# Staphylococcus aureus Dihydrofolate reductase (folA)

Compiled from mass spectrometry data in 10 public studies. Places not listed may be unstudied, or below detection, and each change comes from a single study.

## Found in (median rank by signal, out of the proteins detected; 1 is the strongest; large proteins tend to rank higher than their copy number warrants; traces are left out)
* cultured cells | rank 500 of 1300 (10 studies, middle half 380 to 580)

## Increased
* pooled human serum (2 h) vs RPMI 1640 medium (2 h), in Staphylococcus aureus strain BPH2819 cultured cells: 1.6x (n=6)
* 16 h vs 3 h of growth, in cells of Staphylococcus aureus USA300 LAC grown in TSB: 1.8x (n=4)

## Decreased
* growth in milk vs growth on BHI, in Staphylococcus aureus JE2 (MRSA) cultures grown on agar: 1.8x (n=5)